== Protein content of human HEK293T cells expressing a non-targeting crRNA and a BCR-ABL1 p190–eGFP reporter without Cas13b [1-289 of 3476] ==

Without a Cas13 protein, a CRISPR RNA has no nuclease to guide and should not affect its target. HEK293T cells were transfected with the BCR-ABL1 p190 fusion transcript, which carries eGFP, together with a non-targeting crRNA only. This serves as a baseline for crRNA-alone controls in a study of PspCas13b specificity.

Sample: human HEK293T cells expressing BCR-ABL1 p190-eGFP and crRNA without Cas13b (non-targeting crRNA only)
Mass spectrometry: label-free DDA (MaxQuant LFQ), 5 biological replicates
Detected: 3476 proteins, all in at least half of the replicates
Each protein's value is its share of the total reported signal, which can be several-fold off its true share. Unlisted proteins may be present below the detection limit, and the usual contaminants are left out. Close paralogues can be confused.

Gene	Description	Amount (%)	Detected in
H2AC14/H2AC12/H2AC11/…	Histone H2A type 1-J	5.4	5/5
H2BC14/H2BC15/H2BC9/…	Histone H2B type 1-M	3.9	5/5
H4C1	Histone H4	3.7	5/5
CSE1L	Exportin-2	3	5/5
H3C15	Histone H3.2	2.8	5/5
ACTG1	Actin, cytoplasmic 2	2.1	5/5
GAPDH	Glyceraldehyde-3-phosphate dehydrogenase	1.4	5/5
DPYSL5	Dihydropyrimidinase-related protein 5	1.2	5/5
EEF1A1/EEF1A1P5	Elongation factor 1-alpha 1	1.1	5/5
H1-4	Histone H1.4	0.95	5/5
HSP90AA1	Heat shock protein HSP 90-alpha	0.93	5/5
TUBA1B	Tubulin alpha-1B chain	0.89	5/5
NPM1	Nucleophosmin	0.87	5/5
RPS27A/UBC	Ubiquitin-ribosomal protein eS31 fusion protein	0.84	5/5
PPIA	Peptidyl-prolyl cis-trans isomerase A	0.84	5/5
ACTC1/ACTG2/ACTA2/…	Actin, alpha cardiac muscle 1	0.76	5/5
TUBB4B	Tubulin beta-4B chain	0.68	5/5
ENO1	Alpha-enolase	0.65	5/5
HSPA1B/HSPA1A	Heat shock 70 kDa protein 1B	0.64	5/5
TUBB	Tubulin beta chain	0.51	5/5
H2BC21/H2BC3/H2BC17/…	Histone H2B type 2-E	0.42	5/5
LDHA	L-lactate dehydrogenase A chain	0.4	5/5
PRDX1	Peroxiredoxin-1	0.38	5/5
HSPA8	Heat shock cognate 71 kDa protein	0.38	5/5
TPI1	Triosephosphate isomerase	0.37	5/5
HNRNPA2B1	Heterogeneous nuclear ribonucleoproteins A2/B1	0.37	5/5
HSPA6	Heat shock 70 kDa protein 6	0.37	4/5
MDH2	Malate dehydrogenase, mitochondrial	0.36	5/5
H3-7	Histone H3-7	0.36	5/5
HNRNPA1	Heterogeneous nuclear ribonucleoprotein A1	0.36	5/5
HNRNPK	Heterogeneous nuclear ribonucleoprotein K	0.36	5/5
NCL	Nucleolin	0.35	5/5
RPL4	Large ribosomal subunit protein uL4	0.34	5/5
PTBP1	Polypyrimidine tract-binding protein 1	0.34	5/5
ALDOA	Fructose-bisphosphate aldolase A	0.33	5/5
PBK	Lymphokine-activated killer T-cell-originated protein kinase	0.32	5/5
CFL1	Cofilin-1	0.32	5/5
CCDC51	Mitochondrial potassium channel	0.31	5/5
CKB	Creatine kinase B-type	0.31	5/5
H2AZ2/H2AZ1	Histone H2A.V	0.31	5/5
HSP90AB1	Heat shock protein HSP 90-beta	0.3	5/5
RPS7	Small ribosomal subunit protein eS7	0.3	5/5
HSPE1	10 kDa heat shock protein, mitochondrial	0.3	5/5
EEF2	Elongation factor 2	0.29	5/5
HSPD1	60 kDa heat shock protein, mitochondrial	0.29	5/5
PFN1	Profilin-1	0.28	5/5
PKM	Pyruvate kinase PKM	0.28	5/5
SET	Protein SET	0.27	5/5
HMGB1/HMGB1P1	High mobility group protein B1	0.27	5/5
GSTP1	Glutathione S-transferase P	0.27	5/5
HNRNPU	Heterogeneous nuclear ribonucleoprotein U	0.26	5/5
PGK1	Phosphoglycerate kinase 1	0.26	5/5
RPS6	Small ribosomal subunit protein eS6	0.26	5/5
RAN	GTP-binding nuclear protein Ran	0.25	5/5
SLC25A5	ADP/ATP translocase 2	0.25	5/5
NME2	Nucleoside diphosphate kinase B	0.25	5/5
PARP1	Poly [ADP-ribose] polymerase 1	0.25	5/5
HNRNPC	Heterogeneous nuclear ribonucleoprotein C	0.25	5/5
H3-3A/H3-5	Histone H3.3	0.25	5/5
LDHB	L-lactate dehydrogenase B chain	0.25	5/5
RPS2	Small ribosomal subunit protein uS5	0.24	5/5
SRP72	Signal recognition particle subunit SRP72	0.24	5/5
TUBB8/TUBB8B	Tubulin beta-8 chain	0.23	5/5
TXN	Thioredoxin	0.22	5/5
PSMD11	26S proteasome non-ATPase regulatory subunit 11	0.22	5/5
IPO4	Importin-4	0.21	5/5
EIF5A/EIF5AL1	Eukaryotic translation initiation factor 5A-1	0.21	5/5
TUBB2B	Tubulin beta-2B chain	0.21	5/5
EIF4A1	Eukaryotic initiation factor 4A-I	0.21	5/5
RANBP1	Ran-specific GTPase-activating protein	0.2	5/5
RPS5	Small ribosomal subunit protein uS7	0.2	5/5
YWHAZ	14-3-3 protein zeta/delta	0.19	5/5
PGAM1	Phosphoglycerate mutase 1	0.19	5/5
RPL7	Large ribosomal subunit protein uL30	0.18	5/5
VIM	Vimentin	0.17	5/5
RPS4X	Small ribosomal subunit protein eS4, X isoform	0.17	5/5
HNRNPD	Heterogeneous nuclear ribonucleoprotein D0	0.17	5/5
PHGDH	D-3-phosphoglycerate dehydrogenase	0.16	5/5
PHB1	Prohibitin 1	0.16	5/5
SRSF3	Serine/arginine-rich splicing factor 3	0.16	5/5
HNRNPH1	Heterogeneous nuclear ribonucleoprotein H	0.16	5/5
GANAB	Neutral alpha-glucosidase AB	0.15	5/5
PHB2	Prohibitin-2	0.15	5/5
RPS13	Small ribosomal subunit protein uS15	0.15	5/5
RPL10A	Large ribosomal subunit protein uL1	0.15	5/5
CYCS	Cytochrome c	0.15	5/5
SERBP1	SERPINE1 mRNA-binding protein 1	0.15	5/5
H2AX	Histone H2AX	0.15	5/5
EEF1G	Elongation factor 1-gamma	0.14	5/5
ATP5F1B	ATP synthase F(1) complex subunit beta, mitochondrial	0.14	5/5
RACK1	Small ribosomal subunit protein RACK1	0.14	5/5
DDX21	Nucleolar RNA helicase 2	0.14	5/5
YWHAE	14-3-3 protein epsilon	0.14	5/5
PRDX2	Peroxiredoxin-2	0.14	5/5
RPS11	Small ribosomal subunit protein uS17	0.14	5/5
H1-2	Histone H1.2	0.14	5/5
CCT3	T-complex protein 1 subunit gamma	0.13	5/5
RPL10	Large ribosomal subunit protein uL16	0.13	5/5
RPL6	Large ribosomal subunit protein eL6	0.13	5/5
RPL38	Large ribosomal subunit protein eL38	0.13	5/5
RPL27A	Large ribosomal subunit protein uL15	0.13	5/5
SUMO2	Small ubiquitin-related modifier 2	0.13	5/5
RPS9	Small ribosomal subunit protein uS4	0.13	5/5
PTGES3	Prostaglandin E synthase 3	0.13	5/5
FUS	RNA-binding protein FUS	0.13	5/5
MIF	Macrophage migration inhibitory factor	0.13	5/5
RPS3A	Small ribosomal subunit protein eS1	0.13	5/5
CCT4	T-complex protein 1 subunit delta	0.13	5/5
RPS16	Small ribosomal subunit protein uS9	0.13	5/5
CA2	Carbonic anhydrase 2	0.13	5/5
RPS3	Small ribosomal subunit protein uS3	0.13	5/5
RPL7A	Large ribosomal subunit protein eL8	0.13	5/5
GPI	Glucose-6-phosphate isomerase	0.13	5/5
CCT2	T-complex protein 1 subunit beta	0.12	5/5
TKT	Transketolase	0.12	5/5
NUDT4B/NUDT4	Diphosphoinositol polyphosphate phosphohydrolase NUDT4B	0.12	5/5
RPS20	Small ribosomal subunit protein uS10	0.12	5/5
RPL14	Large ribosomal subunit protein eL14	0.12	5/5
RPL27	Large ribosomal subunit protein eL27	0.12	5/5
RPL12	Large ribosomal subunit protein uL11	0.12	5/5
RPS18	Small ribosomal subunit protein uS13	0.12	5/5
RPL11	Large ribosomal subunit protein uL5	0.12	5/5
TBCA	Tubulin-specific chaperone A	0.12	5/5
UBE2O	(E3-independent) E2 ubiquitin-conjugating enzyme	0.12	5/5
H2AC6/H2AC25/H2AC4	Histone H2A type 1-C	0.12	5/5
HNRNPA3	Heterogeneous nuclear ribonucleoprotein A3	0.12	5/5
RPL17	Large ribosomal subunit protein uL22	0.12	5/5
ARF1/ARF3	ADP-ribosylation factor 1	0.12	5/5
ATP5F1A	ATP synthase F(1) complex subunit alpha, mitochondrial	0.12	5/5
RPL21	Large ribosomal subunit protein eL21	0.12	5/5
SNRPD1	Small nuclear ribonucleoprotein Sm D1	0.12	5/5
RPL18	Large ribosomal subunit protein eL18	0.12	5/5
MATR3	Matrin-3	0.11	5/5
PCNA	Proliferating cell nuclear antigen	0.11	5/5
RPS23	Small ribosomal subunit protein uS12	0.11	5/5
RPS24	Small ribosomal subunit protein eS24	0.11	5/5
PAICS	Bifunctional phosphoribosylaminoimidazole carboxylase/phosphoribosylaminoimidazole succinocarboxamide synthetase	0.11	5/5
CCT7	T-complex protein 1 subunit eta	0.11	5/5
CACYBP	Calcyclin-binding protein	0.11	5/5
RPL23A	Large ribosomal subunit protein uL23	0.11	5/5
C1QBP	Complement component 1 Q subcomponent-binding protein, mitochondrial	0.11	5/5
RPLP0/RPLP0P6	Large ribosomal subunit protein uL10	0.11	5/5
CCT5	T-complex protein 1 subunit epsilon	0.11	5/5
RPS25	Small ribosomal subunit protein eS25	0.11	5/5
UBA1	Ubiquitin-like modifier-activating enzyme 1	0.11	5/5
SFPQ	Splicing factor, proline- and glutamine-rich	0.11	5/5
RPL13	Large ribosomal subunit protein eL13	0.11	5/5
RPS8	Small ribosomal subunit protein eS8	0.11	5/5
ANP32A	Acidic leucine-rich nuclear phosphoprotein 32 family member A	0.1	5/5
RPS15A	Small ribosomal subunit protein uS8	0.1	5/5
PDIA3	Protein disulfide-isomerase A3	0.1	5/5
RPSA/RPSA2	Small ribosomal subunit protein uS2	0.1	5/5
INTS7	Integrator complex subunit 7	0.1	5/5
SRSF7	Serine/arginine-rich splicing factor 7	0.1	5/5
RPS12	Small ribosomal subunit protein eS12	0.1	5/5
DDX5	Probable ATP-dependent RNA helicase DDX5	0.1	5/5
RBBP7	Histone-binding protein RBBP7	0.1	5/5
TTN	Titin	0.1	5/5
RPL22	Large ribosomal subunit protein eL22	0.1	5/5
HSPA9	Stress-70 protein, mitochondrial	0.1	5/5
RPL15	Large ribosomal subunit protein eL15	0.1	5/5
ANXA5	Annexin A5	0.099	5/5
OSBPL1A	Oxysterol-binding protein-related protein 1	0.099	5/5
PA2G4	Proliferation-associated protein 2G4	0.098	5/5
HSPA5	Endoplasmic reticulum chaperone BiP	0.098	5/5
RPS10	Small ribosomal subunit protein eS10	0.097	5/5
RPL31	Large ribosomal subunit protein eL31	0.097	5/5
ILF2	Interleukin enhancer-binding factor 2	0.096	5/5
SNRPD2	Small nuclear ribonucleoprotein Sm D2	0.096	5/5
SNRPD3	Small nuclear ribonucleoprotein Sm D3	0.096	5/5
HNRNPF	Heterogeneous nuclear ribonucleoprotein F	0.095	5/5
DDX39B	Spliceosome RNA helicase DDX39B	0.095	5/5
SYNCRIP	Heterogeneous nuclear ribonucleoprotein Q	0.095	5/5
RPL35	Large ribosomal subunit protein uL29	0.094	5/5
XRCC6	X-ray repair cross-complementing protein 6	0.094	5/5
RPS19	Small ribosomal subunit protein eS19	0.094	5/5
RPL5	Large ribosomal subunit protein uL18	0.093	5/5
ARID2	AT-rich interactive domain-containing protein 2	0.093	5/5
TCP1	T-complex protein 1 subunit alpha	0.092	5/5
RPS15	Small ribosomal subunit protein uS19	0.092	5/5
RPL18A	Large ribosomal subunit protein eL20	0.091	5/5
CANX	Calnexin	0.091	5/5
HSP90B1	Endoplasmin	0.09	5/5
PRDX6	Peroxiredoxin-6	0.09	5/5
PPA1	Inorganic pyrophosphatase	0.09	5/5
RPL23	Large ribosomal subunit protein uL14	0.089	5/5
PPIB	Peptidyl-prolyl cis-trans isomerase B	0.089	5/5
RPL13A	Large ribosomal subunit protein uL13	0.089	5/5
RPL3	Large ribosomal subunit protein uL3	0.088	5/5
PLS3	Plastin-3	0.088	5/5
DHX9	ATP-dependent RNA helicase A	0.087	5/5
HNRNPAB	Heterogeneous nuclear ribonucleoprotein A/B	0.086	5/5
LAP3	Cytosol aminopeptidase	0.086	5/5
ALYREF	THO complex subunit 4	0.086	5/5
RPL30	Large ribosomal subunit protein eL30	0.086	5/5
GART	Trifunctional purine biosynthetic protein adenosine-3	0.085	5/5
NACA	Nascent polypeptide-associated complex subunit alpha	0.085	5/5
PSAT1	Phosphoserine aminotransferase	0.085	5/5
FASN	Fatty acid synthase	0.084	5/5
RPS14	Small ribosomal subunit protein uS11	0.084	5/5
KPNB1	Importin subunit beta-1	0.084	5/5
NAP1L1	Nucleosome assembly protein 1-like 1	0.083	5/5
RPS26/RPS26P11	Small ribosomal subunit protein eS26	0.083	5/5
GOT2	Aspartate aminotransferase, mitochondrial	0.082	5/5
SSB	Lupus La protein	0.082	5/5
PCBP2	Poly(rC)-binding protein 2	0.082	5/5
VDAC2	Non-selective voltage-gated ion channel VDAC2	0.082	5/5
GLO1	Lactoylglutathione lyase	0.081	5/5
PRKDC	DNA-dependent protein kinase catalytic subunit	0.081	5/5
STMN1	Stathmin	0.081	5/5
VDAC1	Non-selective voltage-gated ion channel VDAC1	0.081	5/5
SSBP1	Single-stranded DNA-binding protein, mitochondrial	0.08	5/5
BTF3	Transcription factor BTF3	0.08	5/5
SOD1	Superoxide dismutase [Cu-Zn]	0.079	5/5
YWHAQ	14-3-3 protein theta	0.079	5/5
RBBP4	Histone-binding protein RBBP4	0.079	5/5
HNRNPL	Heterogeneous nuclear ribonucleoprotein L	0.079	5/5
FAU	Ubiquitin-like FUBI-ribosomal protein eS30 fusion protein	0.078	5/5
CCT6A	T-complex protein 1 subunit zeta	0.078	5/5
SRSF2	Serine/arginine-rich splicing factor 2	0.077	5/5
HNRNPM	Heterogeneous nuclear ribonucleoprotein M	0.076	5/5
RPL8	Large ribosomal subunit protein uL2	0.076	5/5
RPL9	Large ribosomal subunit protein uL6	0.076	5/5
PARK7	Parkinson disease protein 7	0.076	5/5
PRDX3	Thioredoxin-dependent peroxide reductase, mitochondrial	0.075	5/5
TUFM	Elongation factor Tu, mitochondrial	0.075	5/5
TAGLN2	Transgelin-2	0.075	5/5
RAB6A	Ras-related protein Rab-6A	0.074	5/5
HELLS	Lymphoid-specific helicase	0.074	5/5
ATP5PD	ATP synthase peripheral stalk subunit d, mitochondrial	0.073	5/5
XRCC5	X-ray repair cross-complementing protein 5	0.073	5/5
LMNB1	Lamin-B1	0.073	5/5
RPL24	Large ribosomal subunit protein eL24	0.073	5/5
CLTC	Clathrin heavy chain 1	0.073	5/5
RPL29	Large ribosomal subunit protein eL29	0.073	5/5
TPM3	Tropomyosin 3	0.073	5/5
CS	Citrate synthase, mitochondrial	0.073	5/5
PABPC1	Polyadenylate-binding protein 1	0.072	5/5
AK2	Adenylate kinase 2, mitochondrial	0.072	5/5
PEBP1	Phosphatidylethanolamine-binding protein 1	0.071	5/5
ALDOC	Fructose-bisphosphate aldolase C	0.07	5/5
GDI2	Rab GDP dissociation inhibitor beta	0.07	5/5
RBMX	RNA-binding motif protein, X chromosome	0.07	5/5
RAB10	Ras-related protein Rab-10	0.07	5/5
RPL36	Large ribosomal subunit protein eL36	0.07	5/5
FBL	rRNA 2'-O-methyltransferase fibrillarin	0.069	5/5
CCT8	T-complex protein 1 subunit theta	0.069	5/5
HMGN1	Non-histone chromosomal protein HMG-14	0.069	5/5
APEX1	DNA repair nuclease/redox regulator APEX1	0.069	5/5
RPL32	Large ribosomal subunit protein eL32	0.068	5/5
RPL26	Large ribosomal subunit protein uL24	0.068	5/5
SNRPE	Small nuclear ribonucleoprotein E	0.068	5/5
RPS21	Small ribosomal subunit protein eS21	0.067	5/5
ADSL	Adenylosuccinate lyase	0.067	5/5
ACLY	ATP-citrate synthase	0.066	5/5
RPS17	Small ribosomal subunit protein eS17	0.066	5/5
RPL34	Large ribosomal subunit protein eL34	0.066	5/5
NONO	Non-POU domain-containing octamer-binding protein	0.065	5/5
VPS16	Vacuolar protein sorting-associated protein 16 homolog	0.065	5/5
AHCY	Adenosylhomocysteinase	0.065	5/5
HNRNPR	Heterogeneous nuclear ribonucleoprotein R	0.064	5/5
PSMA1	Proteasome subunit alpha type-1	0.064	5/5
RPL22L1	Ribosomal protein eL22-like	0.064	5/5
RSF1	Remodeling and spacing factor 1	0.063	5/5
AKR1B1	Aldo-keto reductase family 1 member B1	0.063	5/5
EEF1B2	Elongation factor 1-beta	0.063	5/5
PCBP1	Poly(rC)-binding protein 1	0.063	5/5
YBX1	Y-box-binding protein 1	0.063	5/5
MRPL37	Large ribosomal subunit protein mL37	0.063	5/5
EEA1	Early endosome antigen 1	0.062	5/5
PRDX4	Peroxiredoxin-4	0.062	5/5
CTBP2	C-terminal-binding protein 2	0.062	5/5
ACTN4	Alpha-actinin-4	0.062	5/5
MSN	Moesin	0.062	5/5
PPP1CA	Serine/threonine-protein phosphatase PP1-alpha catalytic subunit	0.061	5/5
IMPDH2	Inosine-5'-monophosphate dehydrogenase 2	0.061	5/5
ANXA2/ANXA2P2	Annexin A2	0.061	5/5
U2AF2	Splicing factor U2AF 65 kDa subunit	0.061	5/5
YBX3	Y-box-binding protein 3	0.061	5/5
RPL35A	Large ribosomal subunit protein eL33	0.06	5/5
STIP1	Stress-induced-phosphoprotein 1	0.06	5/5
ST13/ST13P4/ST13P5	Hsc70-interacting protein	0.06	5/5
SRSF6	Serine/arginine-rich splicing factor 6	0.059	5/5
PMPCA	Mitochondrial-processing peptidase subunit alpha	0.059	5/5
TPT1	Translationally-controlled tumor protein	0.058	5/5
PSMB6	Proteasome subunit beta type-6	0.058	5/5
HPRT1	Hypoxanthine-guanine phosphoribosyltransferase	0.058	5/5
PDIA6	Protein disulfide-isomerase A6	0.058	5/5
HMGB2	High mobility group protein B2	0.058	5/5

The profile is dominated by core histones, cytoplasmic actin, GAPDH, translation elongation factors, glycolytic enzymes, tubulins and chaperones, typical of a proliferating cell line. The inducible Hsp70 HSPA6 ranks among the abundant proteins, possibly a response to transfection. The neuronal-type proteins DPYSL5 and creatine kinase B are also prominent, consistent with the known neuronal-like expression pattern of HEK293 cells.